Title: PPP1CA (Serine/threonine-protein phosphatase), Felis catus

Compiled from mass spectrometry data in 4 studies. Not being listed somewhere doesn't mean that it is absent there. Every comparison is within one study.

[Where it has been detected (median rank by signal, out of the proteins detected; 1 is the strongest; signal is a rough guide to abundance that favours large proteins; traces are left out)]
renal medulla; #460 of 2400 (1 study)
skeletal muscle; #470 of 2100 (1 study)
renal cortex; #670 of 2600 (1 study)
connective tissue; #640 of 1800 (1 study)
brain; #570 of 1300 (1 study)
oocytes; #1600 of 3200 (1 study)